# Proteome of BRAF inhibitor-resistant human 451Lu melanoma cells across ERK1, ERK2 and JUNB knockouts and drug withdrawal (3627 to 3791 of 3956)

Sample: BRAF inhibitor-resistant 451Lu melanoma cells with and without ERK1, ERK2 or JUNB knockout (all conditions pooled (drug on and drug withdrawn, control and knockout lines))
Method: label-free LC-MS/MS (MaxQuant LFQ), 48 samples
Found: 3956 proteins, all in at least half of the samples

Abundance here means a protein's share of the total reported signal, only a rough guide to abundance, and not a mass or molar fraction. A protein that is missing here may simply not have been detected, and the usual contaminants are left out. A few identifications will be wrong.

| Rank | Gene name | Protein id | Name | Abundance (ppm) | Detected in |
| --- | --- | --- | --- | --- | --- |
| 3627 | EFL1 | Q7Z2Z2 | Elongation factor-like GTPase 1 | 9.3 | 29/48 |
| 3628 | GSDMD | P57764 | Gasdermin-D | 9.3 | 28/48 |
| 3629 | POMK | Q9H5K3 | Protein O-mannose kinase | 9.3 | 33/48 |
| 3630 | OXSM | Q9NWU1 | 3-oxoacyl-[acyl-carrier-protein] synthase, mitochondrial | 9.3 | 26/48 |
| 3631 | MGAT1 | P26572 | Alpha-1,3-mannosyl-glycoprotein 2-beta-N-acetylglucosaminyltransferase | 9.3 | 46/48 |
| 3632 | BMI1 | P35226 | Polycomb complex protein BMI-1 | 9.3 | 36/48 |
| 3633 | HSCB | Q8IWL3 | Iron-sulfur cluster co-chaperone protein HscB | 9.3 | 39/48 |
| 3634 | TIMP2 | P16035 | Metalloproteinase inhibitor 2 | 9.2 | 31/48 |
| 3635 | CGAS | Q8N884 | Cyclic GMP-AMP synthase | 9.2 | 39/48 |
| 3636 | DDX41 | Q9UJV9 | Probable ATP-dependent RNA helicase DDX41 | 9.2 | 33/48 |
| 3637 | RETREG3 | Q86VR2 | Reticulophagy regulator 3 | 9.2 | 38/48 |
| 3638 | GNL3L | Q9NVN8 | Guanine nucleotide-binding protein-like 3-like protein | 9.2 | 32/48 |
| 3639 | GTF2E1 | P29083 | General transcription factor IIE subunit 1 | 9.2 | 25/48 |
| 3640 | FOSL2 | P15408 | Fos-related antigen 2 | 9.1 | 24/48 |
| 3641 | HS1BP3 | Q53T59 | HCLS1-binding protein 3 | 9.1 | 26/48 |
| 3642 | JAM3 | Q9BX67 | Junctional adhesion molecule C | 9.1 | 35/48 |
| 3643 | DNAJB14 | Q8TBM8 | DnaJ homolog subfamily B member 14 | 9.1 | 36/48 |
| 3644 | MME | P08473 | Neprilysin | 9.1 | 32/48 |
| 3645 | SURF1 | Q15526 | Surfeit locus protein 1 | 9.1 | 43/48 |
| 3646 | URI1 | O94763 | Unconventional prefoldin RPB5 interactor 1 | 9 | 30/48 |
| 3647 | MVK | Q03426 | Mevalonate kinase | 9 | 32/48 |
| 3648 | PPP1R2/PPP1R2B | P41236 | Protein phosphatase inhibitor 2 | 9 | 29/48 |
| 3649 | VPS33B | Q9H267 | Vacuolar protein sorting-associated protein 33B | 9 | 31/48 |
| 3650 | MRM1 | Q6IN84 | rRNA methyltransferase 1, mitochondrial | 9 | 34/48 |
| 3651 | AK1 | P00568 | Adenylate kinase isoenzyme 1 | 9 | 32/48 |
| 3652 | REXO4 | Q9GZR2 | RNA exonuclease 4 | 9 | 30/48 |
| 3653 | FSTL1 | Q12841 | Follistatin-related protein 1 | 9 | 34/48 |
| 3654 | BECN1 | Q14457 | Beclin-1 | 8.9 | 30/48 |
| 3655 | NSMCE1 | Q8WV22 | Non-structural maintenance of chromosomes element 1 homolog | 8.9 | 38/48 |
| 3656 | DMXL2 | Q8TDJ6 | DmX-like protein 2 | 8.9 | 39/48 |
| 3657 | DNAAF5 | Q86Y56 | Dynein axonemal assembly factor 5 | 8.9 | 27/48 |
| 3658 | RPP38 | P78345 | Ribonuclease P protein subunit p38 | 8.9 | 30/48 |
| 3659 | STX16 | O14662 | Syntaxin-16 | 8.9 | 31/48 |
| 3660 | ZC3H7B | Q9UGR2 | Zinc finger CCCH domain-containing protein 7B | 8.9 | 36/48 |
| 3661 | GULP1 | Q9UBP9 | PTB domain-containing engulfment adapter protein 1 | 8.9 | 25/48 |
| 3662 | ITGA2 | P17301 | Integrin alpha-2 | 8.9 | 29/48 |
| 3663 | EHD2 | Q9NZN4 | EH domain-containing protein 2 | 8.9 | 29/48 |
| 3664 | PLBD2 | Q8NHP8 | Putative phospholipase B-like 2 | 8.9 | 35/48 |
| 3665 | MORF4L2 | Q15014 | Mortality factor 4-like protein 2 | 8.8 | 33/48 |
| 3666 | SLC27A1 | Q6PCB7 | Long-chain fatty acid transport protein 1 | 8.8 | 29/48 |
| 3667 | MED29 | Q9NX70 | Mediator of RNA polymerase II transcription subunit 29 | 8.8 | 33/48 |
| 3668 | ARID4A | P29374 | AT-rich interactive domain-containing protein 4A | 8.8 | 32/48 |
| 3669 | EXOC7 | Q9UPT5 | Exocyst complex component 7 | 8.8 | 31/48 |
| 3670 | TUBGCP2 | Q9BSJ2 | Gamma-tubulin complex component 2 | 8.8 | 35/48 |
| 3671 | CROT | Q9UKG9 | Peroxisomal carnitine O-octanoyltransferase | 8.8 | 30/48 |
| 3672 | SOX5 | P35711 | Transcription factor SOX-5 | 8.8 | 26/48 |
| 3673 | MGAT2 | Q10469 | Alpha-1,6-mannosyl-glycoprotein 2-beta-N-acetylglucosaminyltransferase | 8.8 | 30/48 |
| 3674 | NDUFB7 | P17568 | NADH dehydrogenase [ubiquinone] 1 beta subcomplex subunit 7 | 8.7 | 29/48 |
| 3675 | ARNT | P27540 | Aryl hydrocarbon receptor nuclear translocator | 8.6 | 29/48 |
| 3676 | EXOC2 | Q96KP1 | Exocyst complex component 2 | 8.6 | 31/48 |
| 3677 | SLC25A44 | Q96H78 | Solute carrier family 25 member 44 | 8.6 | 25/48 |
| 3678 | MARCHF5 | Q9NX47 | E3 ubiquitin-protein ligase MARCHF5 | 8.6 | 29/48 |
| 3679 | KDM5A | P29375 | Lysine-specific demethylase 5A | 8.6 | 37/48 |
| 3680 | SPATA20 | Q8TB22 | Spermatogenesis-associated protein 20 | 8.6 | 35/48 |
| 3681 | MOB4 | Q9Y3A3 | MOB-like protein phocein | 8.6 | 33/48 |
| 3682 | BBX | Q8WY36 | HMG box transcription factor BBX | 8.6 | 33/48 |
| 3683 | ATF7 | P17544 | Cyclic AMP-dependent transcription factor ATF-7 | 8.6 | 42/48 |
| 3684 | HMMR | O75330 | Hyaluronan mediated motility receptor | 8.5 | 29/48 |
| 3685 | USP16 | Q9Y5T5 | Ubiquitin carboxyl-terminal hydrolase 16 | 8.5 | 33/48 |
| 3686 | SLC30A1 | Q9Y6M5 | Proton-coupled zinc antiporter SLC30A1 | 8.5 | 29/48 |
| 3687 | MAN1A2 | O60476 | Mannosyl-oligosaccharide 1,2-alpha-mannosidase IB | 8.5 | 44/48 |
| 3688 | ANKMY2 | Q8IV38 | Ankyrin repeat and MYND domain-containing protein 2 | 8.5 | 34/48 |
| 3689 | POLE | Q07864 | DNA polymerase epsilon catalytic subunit A | 8.4 | 32/48 |
| 3690 | RBFOX2/RBFOX1 | O43251 | RNA binding protein fox-1 homolog 2 | 8.4 | 34/48 |
| 3691 | DDT/DDTL | P30046 | D-dopachrome decarboxylase | 8.4 | 29/48 |
| 3692 | MTHFS | P49914 | 5-formyltetrahydrofolate cyclo-ligase | 8.4 | 30/48 |
| 3693 | CDC42BPA | Q5VT25 | Serine/threonine-protein kinase MRCK alpha | 8.4 | 28/48 |
| 3694 | SH3BP1 | Q9Y3L3 | SH3 domain-binding protein 1 | 8.4 | 25/48 |
| 3695 | HACL1 | Q9UJ83 | 2-hydroxyacyl-CoA lyase 1 | 8.3 | 31/48 |
| 3696 | MEAF6 | Q9HAF1 | Chromatin modification-related protein MEAF6 | 8.3 | 36/48 |
| 3697 | GALK2 | Q01415 | N-acetylgalactosamine kinase | 8.3 | 33/48 |
| 3698 | CUL4A | Q13619 | Cullin-4A | 8.3 | 27/48 |
| 3699 | WASH3P/WASH2P/WASHC1/… | C4AMC7 | Putative WAS protein family homolog 3 | 8.3 | 32/48 |
| 3700 | XPO4 | Q9C0E2 | Exportin-4 | 8.3 | 31/48 |
| 3701 | AUP1 | Q9Y679 | Lipid droplet-regulating VLDL assembly factor AUP1 | 8.3 | 27/48 |
| 3702 | CNOT3 | O75175 | CCR4-NOT transcription complex subunit 3 | 8.3 | 32/48 |
| 3703 | PTK7 | Q13308 | Inactive tyrosine-protein kinase 7 | 8.3 | 31/48 |
| 3704 | COG3 | Q96JB2 | Conserved oligomeric Golgi complex subunit 3 | 8.2 | 40/48 |
| 3705 | RIC8A | Q9NPQ8 | Chaperone Ric-8A | 8.2 | 40/48 |
| 3706 | SELENOS | Q9BQE4 | Selenoprotein S | 8.2 | 28/48 |
| 3707 | ABHD6 | Q9BV23 | Monoacylglycerol lipase ABHD6 | 8.2 | 36/48 |
| 3708 | GGT7 | Q9UJ14 | Glutathione hydrolase 7 | 8.2 | 26/48 |
| 3709 | LMO7 | Q8WWI1 | LIM domain only protein 7 | 8.1 | 25/48 |
| 3710 | NKTR | P30414 | NK-tumor recognition protein | 8.1 | 34/48 |
| 3711 | RRAS | P10301 | Ras-related protein R-Ras | 8.1 | 35/48 |
| 3712 | POLR1D | Q9Y2S0 | DNA-directed RNA polymerases I and III subunit RPAC2 | 8.1 | 24/48 |
| 3713 | ALDH6A1 | Q02252 | Methylmalonate-semialdehyde/malonate-semialdehyde dehydrogenase [acylating], mitochondrial | 8.1 | 37/48 |
| 3714 | TM9SF1 | O15321 | Transmembrane 9 superfamily member 1 | 8.1 | 30/48 |
| 3715 | LRRC57 | Q8N9N7 | Leucine-rich repeat-containing protein 57 | 8 | 29/48 |
| 3716 | ISOC2 | Q96AB3 | Isochorismatase domain-containing protein 2 | 8 | 30/48 |
| 3717 | KDM2A | Q9Y2K7 | Lysine-specific demethylase 2A | 8 | 44/48 |
| 3718 | NEDD1 | Q8NHV4 | Protein NEDD1 | 8 | 24/48 |
| 3719 | ANAPC1 | Q9H1A4 | Anaphase-promoting complex subunit 1 | 7.9 | 35/48 |
| 3720 | LIMD1 | Q9UGP4 | LIM domain-containing protein 1 | 7.9 | 29/48 |
| 3721 | GOLPH3L | Q9H4A5 | Golgi phosphoprotein 3-like | 7.9 | 24/48 |
| 3722 | NUCKS1 | Q9H1E3 | Nuclear ubiquitous casein and cyclin-dependent kinase substrate 1 | 7.9 | 29/48 |
| 3723 | GNPDA2 | Q8TDQ7 | Glucosamine-6-phosphate deaminase 2 | 7.9 | 31/48 |
| 3724 | AAGAB | Q6PD74 | Alpha- and gamma-adaptin-binding protein p34 | 7.9 | 29/48 |
| 3725 | GALNT7 | Q86SF2 | N-acetylgalactosaminyltransferase 7 | 7.8 | 28/48 |
| 3726 | POLD2 | P49005 | DNA polymerase delta subunit 2 | 7.8 | 32/48 |
| 3727 | MAX | P61244 | Protein max | 7.8 | 25/48 |
| 3728 | SP110 | Q9HB58 | Sp110 nuclear body protein | 7.8 | 34/48 |
| 3729 | RWDD1 | Q9H446 | RWD domain-containing protein 1 | 7.7 | 45/48 |
| 3730 | ZFPL1 | O95159 | Zinc finger protein-like 1 | 7.7 | 41/48 |
| 3731 | KIAA2013 | Q8IYS2 | Uncharacterized protein KIAA2013 | 7.7 | 27/48 |
| 3732 | USP11 | P51784 | Ubiquitin carboxyl-terminal hydrolase 11 | 7.7 | 27/48 |
| 3733 | PNKD | Q8N490 | Probable thioesterase PNKD | 7.7 | 27/48 |
| 3734 | KIDINS220 | Q9ULH0 | Kinase D-interacting substrate of 220 kDa | 7.7 | 35/48 |
| 3735 | PALS1 | Q8N3R9 | Protein PALS1 | 7.7 | 27/48 |
| 3736 | GNG7 | O60262 | Guanine nucleotide-binding protein G(I)/G(S)/G(O) subunit gamma-7 | 7.7 | 27/48 |
| 3737 | MTNAP1 | Q9BSJ5 | Mitochondrial nucleoid-associated protein 1 | 7.6 | 24/48 |
| 3738 | NOL3 | O60936 | Nucleolar protein 3 | 7.6 | 31/48 |
| 3739 | ANK2 | Q01484 | Ankyrin-2 | 7.6 | 28/48 |
| 3740 | CRACR2A | Q9BSW2 | EF-hand calcium-binding domain-containing protein 4B | 7.6 | 32/48 |
| 3741 | TXNRD1 | Q16881 | Thioredoxin reductase 1, cytoplasmic | 7.6 | 33/48 |
| 3742 | STX6 | O43752 | Syntaxin-6 | 7.5 | 26/48 |
| 3743 | NCK2 | O43639 | Cytoplasmic protein NCK2 | 7.5 | 26/48 |
| 3744 | ALG2 | Q9H553 | Alpha-1,3/1,6-mannosyltransferase ALG2 | 7.5 | 29/48 |
| 3745 | TTC27 | Q6P3X3 | Tetratricopeptide repeat protein 27 | 7.5 | 34/48 |
| 3746 | MYO6 | Q9UM54 | Unconventional myosin-VI | 7.4 | 25/48 |
| 3747 | PLTP | P55058 | Phospholipid transfer protein | 7.4 | 33/48 |
| 3748 | PCIF1 | Q9H4Z3 | mRNA (2'-O-methyladenosine-N(6)-)-methyltransferase | 7.4 | 33/48 |
| 3749 | CETN3 | O15182 | Centrin-3 | 7.4 | 36/48 |
| 3750 | MED23 | Q9ULK4 | Mediator of RNA polymerase II transcription subunit 23 | 7.3 | 32/48 |
| 3751 | BIRC5 | O15392 | Baculoviral IAP repeat-containing protein 5 | 7.3 | 34/48 |
| 3752 | NFIC | P08651 | Nuclear factor 1 C-type | 7.3 | 26/48 |
| 3753 | IKBKG | Q9Y6K9 | NF-kappa-B essential modulator | 7.3 | 35/48 |
| 3754 | GAPVD1 | Q14C86 | GTPase-activating protein and VPS9 domain-containing protein 1 | 7.3 | 35/48 |
| 3755 | NSMCE2 | Q96MF7 | E3 SUMO-protein ligase NSE2 | 7.3 | 29/48 |
| 3756 | PCCA | P05165 | Propionyl-CoA carboxylase alpha chain, mitochondrial | 7.3 | 31/48 |
| 3757 | STK35 | Q8TDR2 | Serine/threonine-protein kinase 35 | 7.2 | 37/48 |
| 3758 | ABHD11 | Q8NFV4 | sn-1-specific diacylglycerol lipase ABHD11 | 7.2 | 27/48 |
| 3759 | PEAK1 | Q9H792 | Inactive tyrosine-protein kinase PEAK1 | 7.2 | 30/48 |
| 3760 | PPP1R9A | Q9ULJ8 | Neurabin-1 | 7.2 | 30/48 |
| 3761 | MTFR1L | Q9H019 | Mitochondrial fission regulator 1-like | 7.2 | 30/48 |
| 3762 | DHX40 | Q8IX18 | Probable ATP-dependent RNA helicase DHX40 | 7.2 | 37/48 |
| 3763 | MTERF3 | Q96E29 | Transcription termination factor 3, mitochondrial | 7.1 | 25/48 |
| 3764 | UBN1 | Q9NPG3 | Ubinuclein-1 | 7.1 | 24/48 |
| 3765 | GUK1 | Q16774 | Guanylate kinase | 7.1 | 29/48 |
| 3766 | ALKBH7 | Q9BT30 | Alpha-ketoglutarate-dependent dioxygenase alkB homolog 7, mitochondrial | 7.1 | 29/48 |
| 3767 | XXYLT1 | Q8NBI6 | Xyloside xylosyltransferase 1 | 7.1 | 41/48 |
| 3768 | LIPA | P38571 | Lysosomal acid lipase/cholesteryl ester hydrolase | 7.1 | 29/48 |
| 3769 | RNF14 | Q9UBS8 | E3 ubiquitin-protein ligase RNF14 | 7.1 | 33/48 |
| 3770 | NFATC2IP | Q8NCF5 | NFATC2-interacting protein | 7.1 | 24/48 |
| 3771 | BUD13 | Q9BRD0 | BUD13 homolog | 7.1 | 34/48 |
| 3772 | CEACAM1 | P13688 | Cell adhesion molecule CEACAM1 | 7 | 33/48 |
| 3773 | SLC39A1 | Q9NY26 | Zinc transporter ZIP1 | 7 | 24/48 |
| 3774 | TGFBR1 | P36897 | TGF-beta receptor type-1 | 7 | 30/48 |
| 3775 | MRPS11 | P82912 | Small ribosomal subunit protein uS11m | 7 | 25/48 |
| 3776 | CPNE8 | Q86YQ8 | Copine-8 | 7 | 27/48 |
| 3777 | IFIT3 | O14879 | Interferon-induced protein with tetratricopeptide repeats 3 | 7 | 28/48 |
| 3778 | NT5C2 | P49902 | Cytosolic purine 5'-nucleotidase | 7 | 25/48 |
| 3779 | ALAS1 | P13196 | 5-aminolevulinate synthase, non-specific, mitochondrial | 6.9 | 30/48 |
| 3780 | APPL2 | Q8NEU8 | DCC-interacting protein 13-beta | 6.9 | 29/48 |
| 3781 | MT-ND4 | P03905 | NADH-ubiquinone oxidoreductase chain 4 | 6.9 | 24/48 |
| 3782 | TMEM68 | Q96MH6 | DGAT1/2-independent enzyme synthesizing storage lipids | 6.9 | 32/48 |
| 3783 | EIF4ENIF1 | Q9NRA8 | Eukaryotic translation initiation factor 4E transporter | 6.9 | 29/48 |
| 3784 | C2CD2L | O14523 | Phospholipid transfer protein C2CD2L | 6.9 | 27/48 |
| 3785 | STBD1 | O95210 | Starch-binding domain-containing protein 1 | 6.9 | 32/48 |
| 3786 | AAK1 | Q2M2I8 | AP2-associated protein kinase 1 | 6.9 | 24/48 |
| 3787 | SLC30A6 | Q6NXT4 | Zinc transporter 6 | 6.8 | 28/48 |
| 3788 | UBE2T | Q9NPD8 | Ubiquitin-conjugating enzyme E2 T | 6.8 | 26/48 |
| 3789 | MCTS1 | Q9ULC4 | Malignant T-cell-amplified sequence 1 | 6.8 | 26/48 |
| 3790 | GNPAT | O15228 | Dihydroxyacetone phosphate acyltransferase | 6.7 | 37/48 |
| 3791 | HELZ2 | Q9BYK8 | 3'-5' exoribonuclease HELZ2 | 6.7 | 27/48 |